# pca-5 Proteasome subunit alpha type, Neurospora crassa

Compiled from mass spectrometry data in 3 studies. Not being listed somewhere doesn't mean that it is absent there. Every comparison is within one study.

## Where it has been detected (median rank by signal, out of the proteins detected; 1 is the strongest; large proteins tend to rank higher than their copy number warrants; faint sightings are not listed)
  conidia [#710 of 3600 (1 study)]
  cultured cells [#670 of 3200 (2 studies, 640 to 700)]
  mycelium [#800 of 3600 (1 study)]